Whole-cell proteome of serum-starved cultured human cardiac myocytes [1-281 of 9560]

These are commercially sourced primary human cardiac myocytes expanded in myocyte growth medium. Cells were grown to about 80% confluence, kept 48 h without a medium change, serum-starved for 4 h and lysed without restimulation. Unenriched tryptic digests of the whole lysate were measured by label-free data-independent acquisition.

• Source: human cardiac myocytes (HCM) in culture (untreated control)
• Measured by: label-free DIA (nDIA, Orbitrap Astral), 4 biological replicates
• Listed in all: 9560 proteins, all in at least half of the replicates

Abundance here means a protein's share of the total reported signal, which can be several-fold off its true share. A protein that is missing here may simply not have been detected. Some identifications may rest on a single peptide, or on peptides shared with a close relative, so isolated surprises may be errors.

1. H4C1 (Histone H4)  2.9%
2. ACTB (Actin, cytoplasmic 1)  2.4%
3. ACTA2 (Actin, aortic smooth muscle)  2.1%
4. H2AC4/H2AC25 (Histone H2A type 1-B/E)  1.7%
5. EEF1A1 (Elongation factor 1-alpha 1)  1.5%
6. H2BC21 (Histone H2B type 2-E)  1.1%
7. GAPDH (Glyceraldehyde-3-phosphate dehydrogenase)  1.1%
8. TUBA1B (Tubulin alpha-1B chain)  1.1%
9. H1-3 (Histone H1.3)  0.76%
10. PFN1 (Profilin-1)  0.72%
11. ANXA2 (Annexin A2)  0.72%
12. VIM (Vimentin)  0.62%
13. PKM (Pyruvate kinase PKM)  0.6%
14. TUBB4B (Tubulin beta-4B chain)  0.55%
15. RPS27A (Ubiquitin-ribosomal protein eS31 fusion protein)  0.53%
16. ANXA5 (Annexin A5)  0.52%
17. PPIA (Peptidyl-prolyl cis-trans isomerase A)  0.48%
18. ENO1 (Alpha-enolase)  0.46%
19. H3C1 (Histone H3.1)  0.45%
20. TUBB (Tubulin beta chain)  0.44%
21. RPLP2 (Large ribosomal subunit protein P2)  0.41%
22. LDHA (L-lactate dehydrogenase A chain)  0.38%
23. HSP90AB1 (Heat shock protein HSP 90-beta)  0.37%
24. HSPA8 (Heat shock cognate 71 kDa protein)  0.32%
25. PPIB (Peptidyl-prolyl cis-trans isomerase B)  0.32%
26. PRDX1 (Peroxiredoxin-1)  0.31%
27. H1-5 (Histone H1.5)  0.31%
28. ALDOA (Fructose-bisphosphate aldolase A)  0.31%
29. S100A11 (Protein S100-A11)  0.3%
30. CFL1 (Cofilin-1)  0.3%
31. H2BC12L (Histone H2B type F-S)  0.3%
32. HSPE1 (10 kDa heat shock protein, mitochondrial)  0.3%
33. LDHB (L-lactate dehydrogenase B chain)  0.29%
34. FAU (Ubiquitin-like FUBI-ribosomal protein eS30 fusion protein)  0.29%
35. TXN (Thioredoxin)  0.29%
36. RPL15 (Large ribosomal subunit protein eL15)  0.28%
37. RAN (GTP-binding nuclear protein Ran)  0.28%
38. RPS13 (Small ribosomal subunit protein uS15)  0.27%
39. YWHAB (14-3-3 protein beta/alpha)  0.26%
40. PGK1 (Phosphoglycerate kinase 1)  0.26%
41. MYH14 (Myosin-14)  0.24%
42. HNRNPA2B1 (Heterogeneous nuclear ribonucleoproteins A2/B1)  0.24%
43. TPI1 (Triosephosphate isomerase)  0.24%
44. TUBB2A (Tubulin beta-2A chain)  0.23%
45. ITGB6 (Integrin beta-6)  0.23%
46. HSPA5 (Endoplasmic reticulum chaperone BiP)  0.23%
47. HSPB1 (Heat shock protein beta-1)  0.22%
48. ANXA1 (Annexin A1)  0.21%
49. CLIC1 (Chloride intracellular channel protein 1)  0.21%
50. HSP90B1 (Endoplasmin)  0.21%
51. YWHAZ (14-3-3 protein zeta/delta)  0.2%
52. HSP90AA1 (Heat shock protein HSP 90-alpha)  0.2%
53. LGALS1 (Galectin-1)  0.2%
54. RPS7 (Small ribosomal subunit protein eS7)  0.2%
55. EIF4A2 (Eukaryotic initiation factor 4A-II)  0.2%
56. ACTN1 (Alpha-actinin-1)  0.2%
57. RPL18 (Large ribosomal subunit protein eL18)  0.19%
58. RPL6 (Large ribosomal subunit protein eL6)  0.19%
59. ACTG1 (Actin, cytoplasmic 2)  0.19%
60. TPM4 (Tropomyosin alpha-4 chain)  0.18%
61. S100A10 (Protein S100-A10)  0.18%
62. NME2 (Nucleoside diphosphate kinase B)  0.18%
63. TUBA3C/TUBA3D (Tubulin alpha-3C chain)  0.18%
64. PRDX6 (Peroxiredoxin-6)  0.18%
65. RPL4 (Large ribosomal subunit protein uL4)  0.17%
66. UCHL1 (Ubiquitin carboxyl-terminal hydrolase isozyme L1)  0.17%
67. NPM1 (Nucleophosmin)  0.17%
68. RPL13A (Large ribosomal subunit protein uL13)  0.17%
69. EIF5A (Eukaryotic translation initiation factor 5A-1)  0.16%
70. HSPD1 (60 kDa heat shock protein, mitochondrial)  0.16%
71. PDIA6 (Protein disulfide-isomerase A6)  0.16%
72. MYL6 (Myosin light polypeptide 6)  0.16%
73. HSPA1A/HSPA1B (Heat shock 70 kDa protein 1A)  0.15%
74. P4HB (Protein disulfide-isomerase)  0.15%
75. RPSA (Small ribosomal subunit protein uS2)  0.15%
76. NCL (Nucleolin)  0.15%
77. RPS16 (Small ribosomal subunit protein uS9)  0.15%
78. CALR (Calreticulin)  0.14%
79. FLNA (Filamin-A)  0.14%
80. HSPA2 (Heat shock-related 70 kDa protein 2)  0.14%
81. ARF3 (ADP-ribosylation factor 3)  0.14%
82. TUBB6 (Tubulin beta-6 chain)  0.14%
83. MYH9 (Myosin-9)  0.14%
84. FLNC (Filamin-C)  0.14%
85. RPL7 (Large ribosomal subunit protein uL30)  0.14%
86. TRAP1 (Heat shock protein 75 kDa, mitochondrial)  0.14%
87. RPS25 (Small ribosomal subunit protein eS25)  0.14%
88. RPL10A (Large ribosomal subunit protein uL1)  0.14%
89. RPS3 (Small ribosomal subunit protein uS3)  0.14%
90. EEF2 (Elongation factor 2)  0.14%
91. ATP5F1A (ATP synthase F(1) complex subunit alpha, mitochondrial)  0.14%
92. CLTC (Clathrin heavy chain 1)  0.14%
93. CALU (Calumenin)  0.14%
94. RPL13 (Large ribosomal subunit protein eL13)  0.14%
95. RPL7A (Large ribosomal subunit protein eL8)  0.13%
96. MIF (Macrophage migration inhibitory factor)  0.13%
97. GSTP1 (Glutathione S-transferase P)  0.13%
98. RPL31 (Large ribosomal subunit protein eL31)  0.13%
99. CTSD (Cathepsin D)  0.13%
100. RPLP0 (Large ribosomal subunit protein uL10)  0.13%
101. RAB1B (Ras-related protein Rab-1B)  0.13%
102. LMNA (Prelamin-A/C)  0.13%
103. YWHAQ (14-3-3 protein theta)  0.12%
104. DDOST (Dolichyl-diphosphooligosaccharide--protein glycosyltransferase 48 kDa subunit)  0.12%
105. PRDX4 (Peroxiredoxin-4)  0.12%
106. PGAM1 (Phosphoglycerate mutase 1)  0.12%
107. CTNNA2 (Catenin alpha-2)  0.12%
108. AHNAK (Neuroblast differentiation-associated protein AHNAK)  0.12%
109. RPL27A (Large ribosomal subunit protein uL15)  0.12%
110. ATP5F1B (ATP synthase F(1) complex subunit beta, mitochondrial)  0.12%
111. RCN1 (Reticulocalbin-1)  0.12%
112. HNRNPK (Heterogeneous nuclear ribonucleoprotein K)  0.11%
113. SOD2 (Superoxide dismutase [Mn], mitochondrial)  0.11%
114. RPS8 (Small ribosomal subunit protein eS8)  0.11%
115. PCBP1 (Poly(rC)-binding protein 1)  0.11%
116. SEPTIN3 (Neuronal-specific septin-3)  0.11%
117. RACK1 (Small ribosomal subunit protein RACK1)  0.11%
118. RDX (Radixin)  0.11%
119. RPS12 (Small ribosomal subunit protein eS12)  0.11%
120. EEF1G (Elongation factor 1-gamma)  0.11%
121. ACTN4 (Alpha-actinin-4)  0.11%
122. VDAC1 (Non-selective voltage-gated ion channel VDAC1)  0.11%
123. ANXA6 (Annexin A6)  0.11%
124. LRRC59 (Leucine-rich repeat-containing protein 59)  0.11%
125. KRT71 (Keratin, type II cytoskeletal 71)  0.11%
126. RPS9 (Small ribosomal subunit protein uS4)  0.11%
127. HNRNPC (Heterogeneous nuclear ribonucleoproteins C1/C2)  0.11%
128. YWHAE (14-3-3 protein epsilon)  0.11%
129. CKAP4 (Cytoskeleton-associated protein 4)  0.11%
130. HNRNPCL3/HNRNPCL4 (Heterogeneous nuclear ribonucleoprotein C-like 3)  0.11%
131. VAT1 (Synaptic vesicle membrane protein VAT-1 homolog)  0.11%
132. HNRNPA1 (Heterogeneous nuclear ribonucleoprotein A1)  0.11%
133. RAB7A (Ras-related protein Rab-7a)  0.11%
134. SLC25A5 (ADP/ATP translocase 2)  0.1%
135. SERPINH1 (Serpin H1)  0.1%
136. VCP (Transitional endoplasmic reticulum ATPase)  0.1%
137. EEF1D (Elongation factor 1-delta)  0.1%
138. HSPA9 (Stress-70 protein, mitochondrial)  0.1%
139. DPYSL2 (Dihydropyrimidinase-related protein 2)  0.1%
140. CAP1 (Adenylyl cyclase-associated protein 1)  0.1%
141. PKLR (Pyruvate kinase PKLR)  0.1%
142. PDIA3 (Protein disulfide-isomerase A3)  0.099%
143. RPS2 (Small ribosomal subunit protein uS5)  0.098%
144. RPL23A (Large ribosomal subunit protein uL23)  0.096%
145. RPL17 (Large ribosomal subunit protein uL22)  0.096%
146. EIF4A1 (Eukaryotic initiation factor 4A-I)  0.095%
147. ALDOC (Fructose-bisphosphate aldolase C)  0.095%
148. CANX (Calnexin)  0.095%
149. VDAC2 (Non-selective voltage-gated ion channel VDAC2)  0.095%
150. SRM (Spermidine synthase)  0.094%
151. MDH1 (Malate dehydrogenase, cytoplasmic)  0.094%
152. RNH1 (Ribonuclease inhibitor)  0.094%
153. SPTBN2 (Spectrin beta chain, non-erythrocytic 2)  0.093%
154. TAGLN2 (Transgelin-2)  0.092%
155. WDR1 (WD repeat-containing protein 1)  0.092%
156. PRDX3 (Thioredoxin-dependent peroxide reductase, mitochondrial)  0.091%
157. KNDC1 (Kinase non-catalytic C-lobe domain-containing protein 1)  0.091%
158. SPCS1 (Signal peptidase complex subunit 1)  0.09%
159. MYH10 (Myosin-10)  0.09%
160. RPS6 (Small ribosomal subunit protein eS6)  0.089%
161. CCT6A (T-complex protein 1 subunit zeta)  0.089%
162. ATP5MK (ATP synthase F(0) complex subunit k, mitochondrial)  0.089%
163. UBE2V1 (Ubiquitin-conjugating enzyme E2 variant 1)  0.088%
164. HNRNPU (Heterogeneous nuclear ribonucleoprotein U)  0.088%
165. PDIA4 (Protein disulfide-isomerase A4)  0.088%
166. GANAB (Neutral alpha-glucosidase AB)  0.088%
167. ARF4 (ADP-ribosylation factor 4)  0.087%
168. PRDX5 (Peroxiredoxin-5, mitochondrial)  0.086%
169. RPL11 (Large ribosomal subunit protein uL5)  0.086%
170. VCL (Vinculin)  0.086%
171. RPN1 (Dolichyl-diphosphooligosaccharide--protein glycosyltransferase subunit 1)  0.086%
172. TXNDC5 (Thioredoxin domain-containing protein 5)  0.085%
173. CYB5R3 (NADH-cytochrome b5 reductase 3)  0.085%
174. PEBP1 (Phosphatidylethanolamine-binding protein 1)  0.084%
175. RPL24 (Large ribosomal subunit protein eL24)  0.084%
176. RPS18 (Small ribosomal subunit protein uS13)  0.083%
177. RPL26 (Large ribosomal subunit protein uL24)  0.083%
178. RPS28 (Small ribosomal subunit protein eS28)  0.083%
179. CAVIN1 (Caveolae-associated protein 1)  0.083%
180. HNRNPD (Heterogeneous nuclear ribonucleoprotein D0)  0.083%
181. RPL19 (Large ribosomal subunit protein eL19)  0.083%
182. TAF15 (TATA-binding protein-associated factor 2N)  0.083%
183. CLIC4 (Chloride intracellular channel protein 4)  0.082%
184. RPS19 (Small ribosomal subunit protein eS19)  0.082%
185. RPS14 (Small ribosomal subunit protein uS11)  0.082%
186. STMN1 (Stathmin)  0.081%
187. MDH2 (Malate dehydrogenase, mitochondrial)  0.081%
188. MARCKSL1 (MARCKS-related protein)  0.081%
189. EEF1B2 (Elongation factor 1-beta)  0.08%
190. RPS10 (Small ribosomal subunit protein eS10)  0.08%
191. RPL9 (Large ribosomal subunit protein uL6)  0.08%
192. ARPC4 (Actin-related protein 2/3 complex subunit 4)  0.079%
193. LAMP2 (Lysosome-associated membrane glycoprotein 2)  0.079%
194. CLTCL1 (Clathrin heavy chain 2)  0.079%
195. LASP1 (LIM and SH3 domain protein 1)  0.078%
196. CALM1/CALM2/CALM3 (Calmodulin-1)  0.078%
197. PPIAL4H (Peptidyl-prolyl cis-trans isomerase A-like 4H)  0.078%
198. HNRNPM (Heterogeneous nuclear ribonucleoprotein M)  0.078%
199. SLC7A5 (Large neutral amino acids transporter small subunit 1)  0.077%
200. TKT (Transketolase)  0.077%
201. LAMP1 (Lysosome-associated membrane glycoprotein 1)  0.077%
202. TPM3 (Tropomyosin alpha-3 chain)  0.076%
203. RPN2 (Dolichyl-diphosphooligosaccharide--protein glycosyltransferase subunit 2)  0.076%
204. TALDO1 (Transaldolase)  0.076%
205. TGM2 (Protein-glutamine gamma-glutamyltransferase 2)  0.075%
206. ARHGDIA (Rho GDP-dissociation inhibitor 1)  0.075%
207. CAPZA1 (F-actin-capping protein subunit alpha-1)  0.074%
208. PABPC1 (Polyadenylate-binding protein 1)  0.074%
209. ENO3 (Beta-enolase)  0.073%
210. RPL14 (Large ribosomal subunit protein eL14)  0.072%
211. DSTN (Destrin)  0.072%
212. S100A6 (Protein S100-A6)  0.072%
213. RPS3A (Small ribosomal subunit protein eS1)  0.072%
214. SH3BGRL3 (SH3 domain-binding glutamic acid-rich-like protein 3)  0.072%
215. GDI2 (Rab GDP dissociation inhibitor beta)  0.072%
216. H1-4 (Histone H1.4)  0.072%
217. HMGA1 (High mobility group protein HMG-I/HMG-Y)  0.072%
218. ST13 (Hsc70-interacting protein)  0.072%
219. ATP5MG (ATP synthase F(0) complex subunit g, mitochondrial)  0.071%
220. RPS24 (Small ribosomal subunit protein eS24)  0.07%
221. RPS23 (Small ribosomal subunit protein uS12)  0.07%
222. PRKCSH (Glucosidase 2 subunit beta)  0.07%
223. LGALS3 (Galectin-3)  0.069%
224. CTSB (Cathepsin B)  0.069%
225. PLEC (Plectin)  0.068%
226. CCT3 (T-complex protein 1 subunit gamma)  0.068%
227. HNRNPA3 (Heterogeneous nuclear ribonucleoprotein A3)  0.068%
228. G6PD (Glucose-6-phosphate 1-dehydrogenase)  0.068%
229. TPD52L2 (Tumor protein D54)  0.068%
230. CALD1 (Caldesmon)  0.068%
231. FN1 (Fibronectin)  0.067%
232. DDX39A (ATP-dependent RNA helicase DDX39A)  0.067%
233. CCT8 (T-complex protein 1 subunit theta)  0.067%
234. PTBP1 (Polypyrimidine tract-binding protein 1)  0.067%
235. BANF1 (Barrier-to-autointegration factor)  0.066%
236. MSN (Moesin)  0.066%
237. TMSB4X (Thymosin beta-4)  0.066%
238. NACA (Nascent polypeptide-associated complex subunit alpha, muscle-specific form)  0.066%
239. TMSB10 (Thymosin beta-10)  0.066%
240. RPS15A (Small ribosomal subunit protein uS8)  0.066%
241. RPL38 (Large ribosomal subunit protein eL38)  0.065%
242. COX4I1 (Cytochrome c oxidase subunit 4 isoform 1, mitochondrial)  0.065%
243. PLIN3 (Perilipin-3)  0.065%
244. RPS20 (Small ribosomal subunit protein uS10)  0.065%
245. FSCN1 (Fascin)  0.065%
246. SSB (Lupus La protein)  0.065%
247. FKBP10 (Peptidyl-prolyl cis-trans isomerase FKBP10)  0.065%
248. HMGB1 (High mobility group protein B1)  0.064%
249. GSTO1 (Glutathione S-transferase omega-1)  0.064%
250. RPL8 (Large ribosomal subunit protein uL2)  0.064%
251. MYL6B (Myosin light chain 6B)  0.063%
252. RPL21 (Large ribosomal subunit protein eL21)  0.063%
253. PAICS (Bifunctional phosphoribosylaminoimidazole carboxylase/phosphoribosylaminoimidazole succinocarboxamide synthetase)  0.063%
254. CORO1C (Coronin-1C)  0.062%
255. SMURF1 (E3 ubiquitin-protein ligase SMURF1)  0.062%
256. CAPNS2 (Calpain small subunit 2)  0.062%
257. PCBP2 (Poly(rC)-binding protein 2)  0.062%
258. CCT2 (T-complex protein 1 subunit beta)  0.061%
259. IQGAP1 (Ras GTPase-activating-like protein IQGAP1)  0.061%
260. AHCY (Adenosylhomocysteinase)  0.061%
261. SEPTIN9 (Septin-9)  0.061%
262. ERP29 (Endoplasmic reticulum resident protein 29)  0.061%
263. NAP1L1 (Nucleosome assembly protein 1-like 1)  0.06%
264. RPL23 (Large ribosomal subunit protein uL14)  0.06%
265. GNAI1 (Guanine nucleotide-binding protein G(i) subunit alpha-1)  0.06%
266. ACTR3B (Actin-related protein 3B)  0.06%
267. RPS4X (Small ribosomal subunit protein eS4, X isoform)  0.06%
268. SRSF3 (Serine/arginine-rich splicing factor 3)  0.059%
269. RTN4 (Reticulon-4)  0.059%
270. NME1 (Nucleoside diphosphate kinase A)  0.059%
271. CCT4 (T-complex protein 1 subunit delta)  0.059%
272. PHGDH (D-3-phosphoglycerate dehydrogenase)  0.058%
273. ADH5 (Alcohol dehydrogenase class-3)  0.058%
274. ATP5PD (ATP synthase peripheral stalk subunit d, mitochondrial)  0.058%
275. VDAC3 (Non-selective voltage-gated ion channel VDAC3)  0.057%
276. ACTR2 (Actin-related protein 2)  0.057%
277. RPL27 (Large ribosomal subunit protein eL27)  0.057%
278. HNRNPDL (Heterogeneous nuclear ribonucleoprotein D-like)  0.056%
279. ATP5PO (ATP synthase peripheral stalk subunit OSCP, mitochondrial)  0.056%
280. PLS3 (Plastin-3)  0.056%
281. CALML3 (Calmodulin-like protein 3)  0.056%

No sarcomeric proteins are among the most abundant rows. Smooth-muscle actin, vimentin and annexins A2 and A5 are prominent instead, a profile more typical of fibroblast-like or mesenchymal cells than of cardiac myocytes. The culture may therefore be less pure than its name suggests, or may have lost much of its contractile machinery in culture.